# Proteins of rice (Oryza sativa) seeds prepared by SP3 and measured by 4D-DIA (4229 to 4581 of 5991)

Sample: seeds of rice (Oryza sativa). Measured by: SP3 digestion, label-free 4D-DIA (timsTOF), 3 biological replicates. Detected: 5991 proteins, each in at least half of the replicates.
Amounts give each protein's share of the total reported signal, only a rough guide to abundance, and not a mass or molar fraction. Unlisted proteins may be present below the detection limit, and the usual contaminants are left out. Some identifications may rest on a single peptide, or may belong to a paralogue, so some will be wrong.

symbol	name	abundance (ppm)	detected_in
Os05g0154800	U1 small nuclear ribonucleoprotein A	14	3/3
P0557A01.81	Drought-inducible protein 1OS	14	3/3
Os09g0402100	DNA binding protein PF1	14	3/3
HOS1	RING-type E3 ubiquitin ligase	14	3/3
GSTU1	Probable glutathione S-transferase GSTU1	14	3/3
DRB4	Double-stranded RNA-binding protein 4	14	3/3
OsJ_13497	OSJNBa0068L06.9 protein	14	3/3
Os04g0561500	Prolyl endopeptidase	14	3/3
Os01g0876400	Os01g0876400 protein	14	3/3
Os08g0112600	Os08g0112600 protein	14	3/3
Os01g0200000	Autophagocytosis protein	14	3/3
OSJNBb0048A17.21	DM2 domain-containing protein	14	2/3
Os03g0840900	Os03g0840900 protein	14	3/3
OsJ_31300	CG-1 domain-containing protein	14	3/3
OSJNBa0082M15.3	Os10g0548800 protein	14	3/3
OsJ_09050	tRNA/rRNA methyltransferase SpoU type domain-containing protein	14	3/3
Os04g0530700	OSJNBa0074L08.23 protein	14	3/3
Os03g0815900	Transcription elongation factor	14	3/3
OsJ_31768	O-fucosyltransferase family protein	14	3/3
Os03g0124900	Os03g0124900 protein	14	3/3
Os02g0481000	Os02g0481000 protein	14	3/3
Os09g0416800	poly(A)-specific ribonuclease	14	3/3
Os01g0928800	Long chain base biosynthesis protein 2d	14	3/3
LOGL7	Probable cytokinin riboside 5'-monophosphate phosphoribohydrolase LOGL7	14	3/3
Os06g0264700	Acylphosphatase	14	3/3
Os05g0529000	Os05g0529000 protein	14	3/3
Os01g0512200	Os01g0512200 protein	14	3/3
OsJ_06841	DUF7903 domain-containing protein	14	3/3
Os04g0227500	OSJNBb0015G09.12 protein	14	3/3
Os12g0152100	Os12g0152100 protein	14	3/3
Os10g0517500	Gamma-lyase	14	3/3
Os01g0706000	Os01g0706000 protein	14	3/3
Os04g0378200	Os04g0378200 protein	14	3/3
LOC_Os10g42540	NADH-ubiquinone oxidoreductase, putative, expressed	14	3/3
Os02g0754800	Os02g0754800 protein	14	3/3
OsJ_06593	SNARE-interacting protein KEULE	14	3/3
OsJ_14972	Uncharacterized protein	14	3/3
Os04g0340300	Os04g0340300 protein	14	2/3
OsJ_08759	N-alpha-acetyltransferase 35, NatC auxiliary subunit	14	3/3
Os01g0885000	Os01g0885000 protein	14	3/3
Os02g0661000	Os02g0661000 protein	14	3/3
Os02g0701900	3-dehydrosphinganine reductase	14	3/3
SERK2	LRR receptor kinase SERK2	14	3/3
OsJ_34321	prolycopene isomerase	14	3/3
Os02g0760500	Ethylene-responsive protein	14	3/3
OsJ_33101	t-SNARE coiled-coil homology domain-containing protein	13	3/3
Os03g0696000	Os03g0696000 protein	13	3/3
Os01g0144000	Os01g0144000 protein	13	3/3
OsJ_16963	Legume lectin domain-containing protein	13	2/3
Os04g0617800	Imidazoleglycerol-phosphate dehydratase	13	3/3
Os01g0197200	DEAD-box ATP-dependent RNA helicase 20	13	3/3
OsJ_09630	Tr-type G domain-containing protein	13	3/3
OSJNBa0010I09.4	Photosystem I reaction center subunit III	13	3/3
CHS1	Chalcone synthase 1	13	3/3
Os01g0964000	NTGP1	13	3/3
OSJNBa0004L11.25	Expressed protein (With alternative splicing)	13	3/3
OJ1118_D07.29	OsLRK1(Receptor-type protein kinase)	13	3/3
OsJ_30030	Glycosyltransferase	13	2/3
Os08g0470200	Os08g0470200 protein	13	3/3
OsJ_26871	serine--tRNA ligase	13	3/3
OsJ_27645	Fucosyltransferase	13	3/3
Os06g0198700	Os06g0198700 protein	13	3/3
Os01g0716400	Os01g0716400 protein	13	2/3
Os03g0288700	Os03g0288700 protein	13	2/3
OsJ_36644	Heparanase-like protein 1	13	3/3
IRX14	Probable beta-1,4-xylosyltransferase IRX14	13	3/3
OsJ_03535	AMP-dependent synthetase/ligase domain-containing protein	13	3/3
Os05g0114000	inorganic diphosphatase	13	3/3
Os04g0463200	B1358B12.17 protein	13	3/3
Os01g0190000	Os01g0190000 protein	13	3/3
Os04g0543200	OSJNBb0038F03.1 protein	13	3/3
Os05g0535900	Os05g0535900 protein	13	3/3
HMA4	Copper-transporting ATPase HMA4	13	3/3
nad6	NADH-ubiquinone oxidoreductase chain 6	13	3/3
OsJ_01305	magnesium-protoporphyrin IX monomethyl ester (oxidative) cyclase	13	2/3
Os01g0104100	Os01g0104100 protein	13	3/3
OsJ_09902	Protein root UVB sensitive 3	13	3/3
OsJ_16755	Prenylcysteine lyase domain-containing protein	13	3/3
Os10g0506100	Os10g0506100 protein	13	3/3
Os08g0482100	Os08g0482100 protein	13	3/3
Os04g0670000	Reticulon-like protein	13	3/3
Os02g0754100	DIS3-like exonuclease 2	13	3/3
Os03g0369800	Os03g0369800 protein	13	3/3
Os09g0376800	Os09g0376800 protein	13	3/3
Os02g0226000	Os02g0226000 protein	13	2/3
Os09g0375400	Calmodulin-binding protein	13	3/3
Os03g0295400	DNA-directed RNA polymerases I and III subunit RPAC1	13	3/3
Os06g0141100	NAD(+) diphosphatase	13	3/3
P0697C12.21-1	Os01g0565600 protein	13	3/3
Os09g0569400	Cleavage and polyadenylation specificity factor subunit 2	13	3/3
Os11g0657100	Os11g0657100 protein	13	3/3
OsJ_12325	UBC core domain-containing protein	13	3/3
OsJ_34421	PPIase cyclophilin-type domain-containing protein	13	3/3
XCT	Protein XAP5 CIRCADIAN TIMEKEEPER	13	3/3
Os02g0139100	Os02g0139100 protein	13	3/3
Os01g0518500	Alpha-galactosidase	13	3/3
OsJ_18430	Decapping nuclease	13	3/3
Os08g0379400	Os08g0379400 protein	13	3/3
Os05g0456300	Os05g0456300 protein	13	3/3
Os12g0244200	Large ribosomal subunit protein mL54	13	3/3
RF2b	Transcription factor RF2b	13	3/3
P0575F10.3	Uncharacterized protein	13	2/3
Os03g0802500	AAA-type ATPase	13	3/3
Os01g0158000	Importin subunit alpha-2	13	3/3
OsJ_03625	Protein MON2 homolog	13	3/3
Os09g0540600	Os09g0540600 protein	13	3/3
Os05g0447000	Os05g0447000 protein	13	3/3
Os04g0541500	OSJNBb0103I08.5 protein	13	3/3
OsJ_22832	Nucleolar GTP-binding protein 1	13	3/3
Os01g0367100	Os01g0367100 protein	13	3/3
Os05g0112800	33 kDa secretory protein	13	3/3
OsJ_35000	Chalcone-flavonone isomerase family protein	13	3/3
Os02g0195500	Os02g0195500 protein	13	3/3
Os01g0868200	S-acyltransferase	13	3/3
P0580A11.134	ATP synthase gamma chain 1, chloroplast (H(+)-transporting two-sector ATPase/F(1)-ATPase/ATPC1)	13	3/3
Os02g0746000	Os02g0746000 protein	13	3/3
Os03g0351300	Beta-amylase	13	3/3
P0624H09.7-1	DIP2 protein	13	3/3
Os03g0116400	RHOMBOID-like protein	13	2/3
OsJ_23493	cDNA clone:001-019-B07, full insert sequence	13	3/3
OsJ_05342	Nucleoporin-like protein	13	3/3
Os05g0122800	Os05g0122800 protein	13	3/3
OJ1316_A04.107	Os07g0647100 protein	13	3/3
Os04g0470200	Small nuclear ribonucleoprotein Sm D1	13	3/3
Os08g0493900	Elongator complex protein 2	13	3/3
Os01g0856500	Auxin transporter-like protein 1	13	3/3
OSJNBb0028K20.3	ARE1-like protein	13	3/3
P0473C09.107	ATP-binding cassette, sub-family B, member 10	13	3/3
Os03g0786900	Os03g0786900 protein	13	3/3
OSJNBb0016H12.17	ABA-responsive protein	13	3/3
OsJ_04883	ABC transporter D family member 1	13	3/3
OsJ_10170	NB-ARC domain-containing protein	13	3/3
Os11g0568600	Os11g0568600 protein	13	3/3
OsJ_15368	Trafficking protein particle complex subunit 2	13	3/3
FCA	Flowering time control protein FCA	13	2/3
OsJ_20331	Nodulin-like domain-containing protein	13	3/3
OsJ_34867	Glucan endo-1,3-beta-glucosidase (Ec 3.2.1.39) ((1-3)-beta-glucan endohydrolase) ((1-3)-beta-glucanase) (Beta-1,3-endoglucanase)	13	3/3
Os10g0565300	Os10g0565300 protein	13	3/3
Os07g0252000	Probable cytosolic iron-sulfur protein assembly protein CIAO1 homolog	13	3/3
Os12g0162500	Os12g0162500 protein	13	3/3
LOC_Os11g13720	Expressed protein	13	2/3
CGT	UDP-glycosyltransferase CGT	13	3/3
Os10g0403700	Os10g0403700 protein	13	3/3
Os06g0165800	caffeoyl-CoA O-methyltransferase	13	2/3
Os07g0503500	Glycosyltransferase	13	3/3
Os02g0273100	Os02g0273100 protein	13	3/3
OSJNBa0079G12.5	Os03g0733332 protein	13	3/3
CYP701A19	Ent-kaurene oxidase-like 3	13	3/3
Os08g0386300	Os08g0386300 protein	13	3/3
OsJ_32525	Uncharacterized protein	13	3/3
Os12g0583000	GDP-Man:Man(3)GlcNAc(2)-PP-Dol alpha-1,2-mannosyltransferase	13	3/3
Os07g0570700	Ribosome-recycling factor, chloroplastic	13	3/3
OsJ_24128	Uncharacterized protein	13	3/3
OSJNBa0032G11.28	4-coumarate--CoA ligase	13	3/3
Os02g0556400	Os02g0556400 protein	13	3/3
Os09g0505100	Os09g0505100 protein	13	3/3
OsJ_35790	cysteine desulfurase	13	3/3
CNIH2	Protein cornichon homolog 2	13	2/3
Os01g0954000	Probable NADPH:quinone oxidoreductase 2	13	3/3
OsJ_02285	Uncharacterized protein	13	3/3
OJ1340_C08.134	Os07g0640100 protein	13	3/3
Os01g0514300	HEAT repeat-containing protein-like	13	3/3
RCS3	Cysteine synthase	13	3/3
OsJ_10666	ELMO domain-containing protein	13	3/3
B1120F06.131	Mitochondrial aspartate-glutamate carrier protein-like	13	2/3
Os08g0412500	Mitochondrial pyruvate carrier	13	3/3
Os01g0771100	Mitochondrial glycoprotein family protein-like	13	3/3
Os05g0569200	Os05g0569200 protein	13	3/3
psbE	Cytochrome b559 subunit alpha	13	3/3
Os02g0719700	BAG family molecular chaperone regulator 6, mitochondrial	13	3/3
Os04g0379300	OSJNBa0083D01.21 protein	13	3/3
MTR1	arogenate dehydratase	13	3/3
OsJ_08407	phosphoglycerate mutase (2,3-diphosphoglycerate-dependent)	12	3/3
Os05g0373500	Os05g0373500 protein	12	3/3
Os03g0307000	Os03g0307000 protein	12	3/3
Os05g0578000	Peroxisomal membrane protein PEX14	12	3/3
GT2	Probable glycosyltransferase 2	12	3/3
OsJ_10297	TOG domain-containing protein	12	3/3
P0460C04.33-1	V-type proton ATPase subunit a	12	3/3
Os02g0553600	Os02g0553600 protein	12	3/3
Os05g0383000	Mitochondrial fission 1 protein	12	3/3
OsJ_13016	Squalene synthase	12	3/3
OsJ_21769	Transcriptional elongation regulator MINIYO	12	3/3
Os02g0716800	Os02g0716800 protein	12	3/3
Os03g0853800	Os03g0853800 protein	12	3/3
Os01g0754100	DNA-binding protein-related-like	12	3/3
Os05g0458100	peptidylprolyl isomerase	12	3/3
Os03g0228400	AP complex subunit sigma	12	3/3
Os11g0557300	Os11g0557300 protein	12	3/3
Os11g0206700	Os11g0206700 protein	12	3/3
OsJ_36616	Mitochondrial import receptor subunit TOM5 homolog	12	3/3
Os08g0305300	Os08g0305300 protein	12	3/3
Os02g0562300	Calmodulin-binding protein	12	3/3
WDR12	Ribosome biogenesis protein WDR12 homolog	12	2/3
Os02g0677700	Zinc finger CCCH domain-containing protein 17	12	3/3
OsJ_15282	Ribosome-recycling factor, chloroplastic	12	3/3
Os05g0105000	methionine S-methyltransferase	12	3/3
Os03g0856300	Acyl carrier protein	12	3/3
OsJ_22241	Protein kinase domain-containing protein	12	3/3
Os10g0518300	Os10g0518300 protein	12	3/3
Os04g0249600	Os04g0249600 protein	12	3/3
Os03g0110400	Os03g0110400 protein	12	3/3
Os02g0550400	Os02g0550400 protein	12	2/3
Os02g0535700	Os02g0535700 protein	12	3/3
OsJ_31979	Reactive oxygen species modulator 1	12	3/3
OsJ_18854	SelT-like protein	12	3/3
Os09g0345700	Probable NADH kinase	12	3/3
Os02g0109800	Kinesin light chain-like protein	12	3/3
Os08g0169800	Haloacid dehalogenase-like hydrolase-like protein	12	3/3
OsJ_13415	Arf-GAP domain-containing protein	12	3/3
Os06g0618100	Zinc finger CCCH domain-containing protein 44	12	3/3
OsJ_09899	DExH-box ATP-dependent RNA helicase DExH14	12	3/3
Os05g0241000	Os05g0241000 protein	12	3/3
Os04g0455600	OSJNBa0006M15.14 protein	12	3/3
LOC_Os11g05700	ABC transporter, putative	12	3/3
Os04g0165300	OSJNBa0019G23.5 protein	12	3/3
Os07g0145400	Os07g0145400 protein	12	2/3
OSJNBa0022C08.20	Glycine rich protein	12	3/3
Os06g0106100	Os06g0106100 protein	12	3/3
MIK	Inositol 3-kinase	12	3/3
Os06g0592500	Ethylene-responsive transcriptional coactivator	12	3/3
Os02g0753200	Os02g0753200 protein	12	3/3
OsJ_01762	hydroxyethylthiazole kinase	12	3/3
Os09g0372800	non-specific serine/threonine protein kinase	12	3/3
Os07g0600700	Os07g0600700 protein	12	3/3
OsJ_07451	tRNA (guanine(37)-N1)-methyltransferase	12	3/3
Os04g0599700	OSJNBa0083N12.6 protein	12	3/3
Os03g0316900	Os03g0316900 protein	12	3/3
Os03g0200800	Os03g0200800 protein	12	3/3
Os03g0655200	Membrin	12	3/3
Q8H6A7	Cytosolic glyceraldehyde-3-phosphate dehydrogenase GAPDH	12	3/3
Os01g0872700	5'-3' exoribonuclease	12	3/3
OsJ_13020	4-coumarate--CoA ligase	12	3/3
OsJ_09447	RNA-binding S4 domain-containing protein	12	3/3
FH14/FH8/FH4/…	Formin-like protein 14	12	3/3
OJ1155_H10.28-1	Os09g0567350 protein	12	3/3
Os11g0544700	Os11g0544700 protein	12	3/3
Os10g0147900	Os10g0147900 protein	12	3/3
P0524E08.111	Metal-transporting P-type ATPase-like protein	12	3/3
Os03g0186800	Os03g0186800 protein	12	3/3
Os04g0605200	peptidyl-tRNA hydrolase	12	3/3
Os10g0563400	Os10g0563400 protein	12	3/3
SPT16	FACT complex subunit SPT16	12	3/3
OsJ_03085	Cytidyltransferase-like domain-containing protein	12	3/3
Os02g0123200	Peroxisomal membrane protein PEX16	12	3/3
OSJNBb0081K01.22	Mitochondrial carrier protein	12	3/3
OsJ_14840	Nicotinate phosphoribosyltransferase	12	3/3
P0695H10.13-1	Transcription initiation factor IIF beta subunit	12	3/3
OsJ_11159	Pre-mRNA-processing factor 17	12	3/3
Os06g0644500	S-acyltransferase	12	3/3
Os01g0560200	Os01g0560200 protein	12	3/3
Os02g0306900	DnaJ-like protein	12	3/3
Os05g0149800	Os05g0149800 protein	12	3/3
Cht2	Chitinase 2	12	3/3
Os02g0224200	Serine/threonine protein phosphatase 2A 55 kDa regulatory subunit B beta isoform	12	3/3
Os02g0803200	Small ribosomal subunit protein uS15c	12	3/3
Os01g0600200	Serine/threonine-protein phosphatase 2A 55 kDa regulatory subunit B	12	3/3
Os03g0370000	Protein-serine/threonine kinase	12	3/3
P0022B05.111	Os07g0119400 protein	12	3/3
CNIH1	Protein cornichon homolog 1	12	3/3
CYP74A1	Allene oxide synthase 1, chloroplastic	12	3/3
Os07g0171200	Os07g0171200 protein	12	3/3
Os04g0449900	Os04g0449900 protein	12	2/3
P0453D01.16-1	Os08g0407200 protein	12	3/3
P0665D10.3-2	Os01g0217000 protein	12	3/3
Os09g0491772	Os09g0491772 protein	12	3/3
OJ1003_F04.12	Cytochrome P450	12	3/3
Os03g0228800	Os03g0228800 protein	12	3/3
OsJ_32215	phospholipase D	12	3/3
Os11g0138600	Os11g0138600 protein	12	3/3
OsJ_33861	Ubiquitin carboxyl-terminal hydrolase	12	3/3
P0663E10.10-1	Os01g0633200 protein	12	3/3
Os12g0629600	Os12g0629600 protein	12	3/3
HCT2	Hydroxycinnamoyltransferase 2	12	3/3
OSJNBa0028F23.19	Protein phosphatase	12	3/3
Os08g0135400	Copine I-like protein	12	3/3
OsJ_00755	phosphoribosylaminoimidazole carboxylase	12	3/3
P0434A03.135	Cysteine proteinase	12	3/3
OsJ_28885	26S proteasome non-ATPase regulatory subunit 2 homolog	12	3/3
Os01g0276700	Pyruvate kinase	12	3/3
OsJ_34598	Dirigent protein	12	3/3
Os06g0128200	LIMR family protein Os06g0128200	12	3/3
Os04g0496400	OSJNBa0067K08.9 protein	12	3/3
Os04g0179200	Momilactone A synthase	12	3/3
OsJ_32161	Myb-like domain-containing protein	12	3/3
CCZ1	Vacuolar fusion protein CCZ1 homolog	12	3/3
OsJ_27363	carbonic anhydrase	12	2/3
OSJNBa0091B22.9	Os03g0430000 protein	12	3/3
OsJ_16438	Aspergillus nuclease S1	12	3/3
P0481E12.28-1	Ankyrin-kinase	12	3/3
Os04g0502800	Os04g0502800 protein	12	2/3
Os08g0398000	ABC transporter	12	3/3
Os11g0676050	Os11g0676050 protein	12	2/3
Os07g0548800	Os07g0548800 protein	12	3/3
OsJ_12320	non-specific serine/threonine protein kinase	12	3/3
LFNR1	Ferredoxin--NADP reductase, leaf isozyme 1, chloroplastic	12	3/3
Os02g0829800	Membrane-associated salt-inducible protein-like	12	3/3
Os02g0229400	Os02g0229400 protein	12	3/3
STS1	Transmembrane and coiled-coil domain-containing protein STS1	12	3/3
CM-LOX2	Probable lipoxygenase 8, chloroplastic	12	3/3
Os08g0485400	Os08g0485400 protein	12	3/3
CESA9	Cellulose synthase A catalytic subunit 9 [UDP-forming]	12	2/3
Os04g0431100	GrpE protein homolog	12	3/3
Os08g0282000	Os08g0282000 protein	12	3/3
MPK4	Mitogen-activated protein kinase 4	12	3/3
Os09g0298400	Os09g0298400 protein	12	3/3
Os04g0223500	Flavin-containing monooxygenase	12	3/3
OsJ_10125	Filament-like plant protein 4	12	2/3
Os07g0202450	Dim1p	12	3/3
OSJNBa0040E01.16	Glucosyltransferase	12	3/3
LOC_Os11g04220	HEAT repeat family protein, expressed	12	3/3
CPR2	NADPH--cytochrome P450 reductase 2	12	3/3
Os04g0105700	OSJNBb0004G23.6 protein	12	3/3
Os11g0593000	Os11g0593000 protein	12	3/3
Os02g0207900	Os02g0207900 protein	12	3/3
OsJ_03106	Symplekin	12	3/3
Os02g0209100	Coatomer subunit beta'-2	12	3/3
OSJNBa0083I11.13	OSJNBa0083I11.13 protein	12	3/3
OsJ_33908	Bifunctional dihydrofolate reductase-thymidylate synthase	12	3/3
P0410E03.33-2	DUF642 domain-containing protein	12	3/3
Os02g0245000	Os02g0245000 protein	12	3/3
OsJ_08794	starch synthase	12	3/3
Os04g0612900	Vacuolar ATPase assembly integral membrane protein VMA21 homolog	12	3/3
OsJ_36467	Bet v I/Major latex protein domain-containing protein	12	2/3
OsJ_32153	Cytochrome P450	12	3/3
OsJ_12876	MD-2-related lipid-recognition domain-containing protein	12	3/3
OsJ_26053	Uncharacterized protein	11	3/3
OJ1714_H10.131	Os07g0161000 protein	11	3/3
SSG4	Protein SUBSTANDARD STARCH GRAIN 4, chloroplastic	11	3/3
Os07g0626800	Os07g0626800 protein	11	2/3
P0470D12.109	60S ribosome subunit biogenesis protein NIP7 homolog	11	3/3
OsJ_07386	Uncharacterized protein	11	3/3
OJ1523_A02.4	Polyketide synthase	11	3/3
OsJ_09177	F-box domain-containing protein	11	3/3
P0548D03.38-1	GDP-mannose 4,6-dehydratase	11	3/3
Os10g0569300	Methyltransferase	11	3/3
Os05g0443800	Cell division protein FtsZ	11	3/3
OsJ_17950	Anaphase-promoting complex subunit 4-like WD40 domain-containing protein	11	3/3
P0524E08.116	Os07g0623600 protein	11	3/3
P0627E10.12-2	PWWP domain protein-like	11	3/3
Os05g0313500	Os05g0313500 protein	11	3/3
OsJ_31613	Protein kinase domain-containing protein	11	3/3
OsJ_09166	pyridoxal 5'-phosphate synthase	11	3/3
Os06g0150550	Hydroxycinnamoyl transferase	11	2/3
Os08g0344100	Histone deacetylase	11	3/3
Os03g0841900	Os03g0841900 protein	11	3/3
Os09g0364000	Zinc finger CCCH domain-containing protein 59	11	3/3
OSJNBa0079B05.7	DNA2-NAM7 helicase family protein	11	3/3
Os01g0626300	Os01g0626300 protein	11	3/3
Os12g0540800	Os12g0540800 protein	11	3/3
UBP26	Ubiquitin carboxyl-terminal hydrolase 26	11	3/3
Os10g0513900	Cytochrome P450	11	3/3
Os01g0762400	Mitochondrial import inner membrane translocase subunit TIM50	11	3/3